**ZMO1757 (Gluconokinase), Zymomonas mobilis**

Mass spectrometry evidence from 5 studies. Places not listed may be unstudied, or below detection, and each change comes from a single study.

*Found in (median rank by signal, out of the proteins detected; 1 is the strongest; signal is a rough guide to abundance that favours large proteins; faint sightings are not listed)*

• cultured cells — rank 170 of 1500 (5 studies, 130 to 230)

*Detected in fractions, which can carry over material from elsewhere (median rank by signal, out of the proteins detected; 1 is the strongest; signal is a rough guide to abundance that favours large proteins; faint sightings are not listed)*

• cultured cells, culture medium — rank 220 of 1200 (1 study)

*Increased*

• cellobiose-adapted growth vs glucose growth — cell pellets of Zymomonas mobilis ZM4 expressing Caulobacter crescentus glycosyl hydrolase GH3 — 1.8-fold (n=3)